## Neurospora crassa Nitrilase (NCU06726)

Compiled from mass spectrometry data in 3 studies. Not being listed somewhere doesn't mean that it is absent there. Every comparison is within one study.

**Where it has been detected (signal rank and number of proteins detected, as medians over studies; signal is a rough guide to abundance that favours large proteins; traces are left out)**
* cultured cells — no. 1300 of 3200 (2 studies, 1200 to 1300)
* conidia — no. 1400 of 3600 (1 study)
* mycelium — no. 1500 of 3600 (1 study)